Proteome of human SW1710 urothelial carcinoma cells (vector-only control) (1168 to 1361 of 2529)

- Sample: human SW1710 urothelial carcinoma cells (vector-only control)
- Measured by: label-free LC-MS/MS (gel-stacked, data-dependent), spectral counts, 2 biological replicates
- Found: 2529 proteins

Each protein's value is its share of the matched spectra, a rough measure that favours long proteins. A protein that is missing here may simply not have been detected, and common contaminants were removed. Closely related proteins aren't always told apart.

1168. Transcription elongation factor SPT6 (SUPT6H); 0.023%
1169. Caveolae-associated protein 2 (CAVIN2); 0.023%
1170. Electrogenic sodium bicarbonate cotransporter 1 (SLC4A4); 0.023%
1171. Pseudouridylate synthase 1 homolog (PUS1); 0.023%
1172. Adenosine 3'-phospho 5'-phosphosulfate transporter 1 (SLC35B2); 0.023%
1173. Spermatogenesis-associated protein 20 (SPATA20); 0.023%
1174. Ubiquitin carboxyl-terminal hydrolase isozyme L5 (UCHL5); 0.023%
1175. C-Jun-amino-terminal kinase-interacting protein 4 (SPAG9); 0.023%
1176. Anion exchange protein 2 (SLC4A2); 0.023%
1177. AP-3 complex subunit beta-1 (AP3B1); 0.023%
1178. Tyrosine-protein kinase JAK1 (JAK1); 0.023%
1179. Derlin-1 (DERL1); 0.023%
1180. Putative phospholipase B-like 2 (PLBD2); 0.023%
1181. COP9 signalosome complex subunit 5 (COPS5); 0.023%
1182. Guanine nucleotide-binding protein-like 1 (GNL1); 0.023%
1183. 6-phosphogluconolactonase (PGLS); 0.023%
1184. NADH dehydrogenase [ubiquinone] 1 alpha subcomplex subunit 8 (NDUFA8); 0.023%
1185. Tubulin alpha-1A chain (TUBA1A); 0.023%
1186. Histone deacetylase complex subunit SAP18 (SAP18); 0.023%
1187. Large ribosomal subunit protein mL38 (MRPL38); 0.023%
1188. Condensin complex subunit 3 (NCAPG); 0.023%
1189. PAX3- and PAX7-binding protein 1 (PAXBP1); 0.023%
1190. 28 kDa heat- and acid-stable phosphoprotein (PDAP1); 0.023%
1191. Sphingosine-1-phosphate lyase 1 (SGPL1); 0.023%
1192. Myristoylated alanine-rich C-kinase substrate (MARCKS); 0.023%
1193. Farnesyl pyrophosphate synthase (FDPS); 0.023%
1194. Ribonucleoprotein PTB-binding 1 (RAVER1); 0.023%
1195. Arf-GAP domain and FG repeat-containing protein 1 (AGFG1); 0.023%
1196. U3 small nucleolar RNA-associated protein 14 homolog A (UTP14A); 0.023%
1197. Eukaryotic translation initiation factor 2 subunit 2 (EIF2S2); 0.023%
1198. Membrane-associated progesterone receptor component 2 (PGRMC2); 0.023%
1199. Vesicle-trafficking protein SEC22b (SEC22B); 0.023%
1200. Cytochrome b-c1 complex subunit 8 (UQCRQ); 0.023%
1201. Adapter molecule crk (CRK); 0.023%
1202. SUMO-activating enzyme subunit 1 (SAE1); 0.023%
1203. Sideroflexin-3 (SFXN3); 0.023%
1204. Pyruvate dehydrogenase E1 component subunit alpha, somatic form, mitochondrial (PDHA1); 0.023%
1205. Programmed cell death protein 4 (PDCD4); 0.023%
1206. Protein PALS2 (PALS2); 0.023%
1207. Actin, alpha skeletal muscle (ACTA1); 0.023%
1208. ATP-dependent clpX-like chaperone, mitochondrial (CLPX); 0.023%
1209. Elongation factor 1-alpha 2 (EEF1A2); 0.023%
1210. Glutathione reductase, mitochondrial (GSR); 0.023%
1211. Small nuclear ribonucleoprotein Sm D3 (SNRPD3); 0.023%
1212. Leucine-rich repeat-containing protein 59 (LRRC59); 0.023%
1213. Hexokinase HKDC1 (HKDC1); 0.023%
1214. Prolyl 4-hydroxylase subunit alpha-2 (P4HA2); 0.023%
1215. Guanine nucleotide-binding protein-like 3 (GNL3); 0.023%
1216. Large ribosomal subunit protein eL8 (RPL7A); 0.023%
1217. Endoplasmic reticulum resident protein 44 (ERP44); 0.023%
1218. V-type proton ATPase subunit d 1 (ATP6V0D1); 0.023%
1219. Nck-associated protein 1 (NCKAP1); 0.023%
1220. Cell division cycle and apoptosis regulator protein 1 (CCAR1); 0.023%
1221. C-terminal-binding protein 2 (CTBP2); 0.023%
1222. SPATS2-like protein (SPATS2L); 0.02%
1223. Glypican-1 (GPC1); 0.02%
1224. Protein FAM91A1 (FAM91A1); 0.02%
1225. FERM, ARHGEF and pleckstrin domain-containing protein 1 (FARP1); 0.02%
1226. ATP-binding cassette sub-family C member 3 (ABCC3); 0.02%
1227. Peroxisomal acyl-coenzyme A oxidase 3 (ACOX3); 0.02%
1228. Formin-binding protein 1-like (FNBP1L); 0.02%
1229. DnaJ homolog subfamily A member 3, mitochondrial (DNAJA3); 0.02%
1230. Neuropilin-1 (NRP1); 0.02%
1231. Paraspeckle component 1 (PSPC1); 0.02%
1232. Anoctamin-6 (ANO6); 0.02%
1233. Nuclear autoantigenic sperm protein (NASP); 0.02%
1234. Serum paraoxonase/arylesterase 2 (PON2); 0.02%
1235. Large ribosomal subunit protein uL3m (MRPL3); 0.02%
1236. Serine/threonine-protein phosphatase 2A 55 kDa regulatory subunit B alpha isoform (PPP2R2A); 0.02%
1237. RNA-binding protein RO60 (RO60); 0.02%
1238. Large ribosomal subunit protein uL23 (RPL23A); 0.02%
1239. Ras-related protein Rab-6A (RAB6A); 0.02%
1240. Pre-mRNA-splicing factor RBM22 (RBM22); 0.02%
1241. RNA-binding protein 15 (RBM15); 0.02%
1242. Adenylosuccinate lyase (ADSL); 0.02%
1243. Endoplasmic reticulum-Golgi intermediate compartment protein 2 (ERGIC2); 0.02%
1244. Serine palmitoyltransferase 2 (SPTLC2); 0.02%
1245. Mediator of RNA polymerase II transcription subunit 23 (MED23); 0.02%
1246. Unhealthy ribosome biogenesis protein 2 homolog (URB2); 0.02%
1247. L-2-hydroxyglutarate dehydrogenase, mitochondrial (L2HGDH); 0.02%
1248. RRP12-like protein (RRP12); 0.02%
1249. Vam6/Vps39-like protein (VPS39); 0.02%
1250. Serine/threonine-protein phosphatase 5 (PPP5C); 0.02%
1251. Sideroflexin-1 (SFXN1); 0.02%
1252. Exosome complex exonuclease RRP44 (DIS3); 0.02%
1253. Symplekin (SYMPK); 0.02%
1254. Nuclear pore complex protein Nup88 (NUP88); 0.02%
1255. SEC23-interacting protein (SEC23IP); 0.02%
1256. Damage-control phosphatase ARMT1 (ARMT1); 0.02%
1257. Calcium homeostasis endoplasmic reticulum protein (CHERP); 0.02%
1258. Coatomer subunit zeta-1 (COPZ1); 0.02%
1259. Actin-related protein 2/3 complex subunit 1A (ARPC1A); 0.02%
1260. U3 small nucleolar RNA-associated protein 15 homolog (UTP15); 0.02%
1261. SUMO-conjugating enzyme UBC9 (UBE2I); 0.02%
1262. Rab11 family-interacting protein 5 (RAB11FIP5); 0.02%
1263. 28S rRNA (cytosine(4447)-C(5))-methyltransferase (NOP2); 0.02%
1264. N-acetylgalactosaminyltransferase 7 (GALNT7); 0.02%
1265. Apolipoprotein L2 (APOL2); 0.02%
1266. Nucleobindin-1 (NUCB1); 0.02%
1267. ATPase MORC2 (MORC2); 0.02%
1268. Cysteine--tRNA ligase, cytoplasmic (CARS1); 0.02%
1269. Long-chain-fatty-acid--CoA ligase 1 (ACSL1); 0.02%
1270. Tubulin beta-4B chain (TUBB4B); 0.02%
1271. Uridine phosphorylase 1 (UPP1); 0.02%
1272. RNA-binding protein EWS (EWSR1); 0.02%
1273. Aminoacylase-1 (ACY1); 0.02%
1274. Leucine-rich repeat and WD repeat-containing protein 1 (LRWD1); 0.02%
1275. La-related protein 1 (LARP1); 0.02%
1276. Ephrin type-A receptor 2 (EPHA2); 0.02%
1277. Glutathione S-transferase 3, mitochondrial (MGST3); 0.02%
1278. Small ribosomal subunit protein eS24 (RPS24); 0.02%
1279. Midasin (MDN1); 0.02%
1280. Exocyst complex component 5 (EXOC5); 0.02%
1281. Histone deacetylase 3 (HDAC3); 0.02%
1282. Microtubule-associated protein 1S (MAP1S); 0.02%
1283. Protein kinase C alpha type (PRKCA); 0.02%
1284. Replication factor C subunit 5 (RFC5); 0.02%
1285. Inositol monophosphatase 2 (IMPA2); 0.02%
1286. Alpha-mannosidase 2 (MAN2A1); 0.02%
1287. Transportin-3 (TNPO3); 0.02%
1288. Activating signal cointegrator 1 complex subunit 3 (ASCC3); 0.02%
1289. Large ribosomal subunit protein eL22 (RPL22); 0.02%
1290. Histone H2A type 2-B (H2AC21); 0.02%
1291. Eukaryotic translation initiation factor 2 subunit 1 (EIF2S1); 0.02%
1292. 1-phosphatidylinositol 4,5-bisphosphate phosphodiesterase beta-3 (PLCB3); 0.02%
1293. Parafibromin (CDC73); 0.02%
1294. DCN1-like protein 1 (DCUN1D1); 0.02%
1295. Calcyclin-binding protein (CACYBP); 0.02%
1296. Deoxyuridine 5'-triphosphate nucleotidohydrolase, mitochondrial (DUT); 0.02%
1297. SUMO-activating enzyme subunit 2 (UBA2); 0.02%
1298. Acyl-coenzyme A diphosphatase NUDT19 (NUDT19); 0.02%
1299. Heat shock 70 kDa protein 4L (HSPA4L); 0.02%
1300. U3 small nucleolar RNA-associated protein 4 homolog (UTP4); 0.02%
1301. Peroxisomal membrane protein PEX14 (PEX14); 0.02%
1302. Guanine nucleotide-binding protein subunit alpha-11 (GNA11); 0.02%
1303. Luc7-like protein 3 (LUC7L3); 0.02%
1304. Large ribosomal subunit protein mL64 (GADD45GIP1); 0.02%
1305. Large ribosomal subunit protein P2 (RPLP2); 0.02%
1306. AP-2 complex subunit sigma (AP2S1); 0.02%
1307. Activated RNA polymerase II transcriptional coactivator p15 (SUB1); 0.02%
1308. Protein SEC13 homolog (SEC13); 0.02%
1309. Isocitrate dehydrogenase [NAD] subunit beta, mitochondrial (IDH3B); 0.02%
1310. Methionine aminopeptidase 2 (METAP2); 0.02%
1311. Branched-chain-amino-acid aminotransferase, cytosolic (BCAT1); 0.02%
1312. Regulation of nuclear pre-mRNA domain-containing protein 2 (RPRD2); 0.02%
1313. Pyridoxal-dependent decarboxylase domain-containing protein 1 (PDXDC1); 0.02%
1314. Very-long-chain (3R)-3-hydroxyacyl-CoA dehydratase 3 (HACD3); 0.02%
1315. Pleiotropic regulator 1 (PLRG1); 0.02%
1316. Chaperone Ric-8A (RIC8A); 0.02%
1317. Large ribosomal subunit protein eL28 (RPL28); 0.02%
1318. Prolyl 3-hydroxylase 3 (P3H3); 0.02%
1319. Large subunit GTPase 1 homolog (LSG1); 0.02%
1320. Alpha-ketoglutarate-dependent dioxygenase FTO (FTO); 0.02%
1321. Large ribosomal subunit protein uL15 (RPL27A); 0.02%
1322. RNA 3'-terminal phosphate cyclase (RTCA); 0.02%
1323. Ubiquitin-conjugating enzyme E2 K (UBE2K); 0.02%
1324. Branched-chain-amino-acid aminotransferase, mitochondrial (BCAT2); 0.02%
1325. General transcription factor 3C polypeptide 5 (GTF3C5); 0.02%
1326. RNA-binding protein 12B (RBM12B); 0.02%
1327. Golgi reassembly-stacking protein 2 (GORASP2); 0.02%
1328. Activity-dependent neuroprotector homeobox protein (ADNP); 0.02%
1329. Fermitin family homolog 2 (FERMT2); 0.02%
1330. Zinc finger CCHC domain-containing protein 8 (ZCCHC8); 0.02%
1331. U1 small nuclear ribonucleoprotein A (SNRPA); 0.02%
1332. CD44 antigen (CD44); 0.02%
1333. Serine/threonine-protein kinase 24 (STK24); 0.02%
1334. ATPase GET3 (GET3); 0.02%
1335. Myc box-dependent-interacting protein 1 (BIN1); 0.02%
1336. Persulfide dioxygenase ETHE1, mitochondrial (ETHE1); 0.02%
1337. Inactive hydroxysteroid dehydrogenase-like protein 1 (HSDL1); 0.02%
1338. ADP-dependent glucokinase (ADPGK); 0.02%
1339. GTPase NRas (NRAS); 0.02%
1340. Signal recognition particle 14 kDa protein (SRP14); 0.02%
1341. Replication factor C subunit 2 (RFC2); 0.02%
1342. Large ribosomal subunit protein eL13 (RPL13); 0.02%
1343. mRNA export factor RAE1 (RAE1); 0.02%
1344. Prolyl 3-hydroxylase 1 (P3H1); 0.02%
1345. Integrator complex subunit 4 (INTS4); 0.02%
1346. Methionine adenosyltransferase 2 subunit beta (MAT2B); 0.02%
1347. AP-2 complex subunit alpha-2 (AP2A2); 0.02%
1348. Prolyl 3-hydroxylase 2 (P3H2); 0.02%
1349. Nucleoporin Nup37 (NUP37); 0.02%
1350. WASH complex subunit 4 (WASHC4); 0.02%
1351. Large ribosomal subunit protein uL13 (RPL13A); 0.02%
1352. mRNA turnover protein 4 homolog (MRTO4); 0.02%
1353. Beta-glucuronidase (GUSB); 0.02%
1354. Transmembrane 9 superfamily member 3 (TM9SF3); 0.02%
1355. Small nuclear ribonucleoprotein Sm D2 (SNRPD2); 0.02%
1356. Histone H1.4 (H1-4); 0.02%
1357. Glypican-4 (GPC4); 0.02%
1358. Metaxin-1 (MTX1); 0.02%
1359. Protein transport protein Sec24B (SEC24B); 0.02%
1360. Serine/threonine-protein phosphatase 6 catalytic subunit (PPP6C); 0.02%
1361. PDZ and LIM domain protein 5 (PDLIM5); 0.02%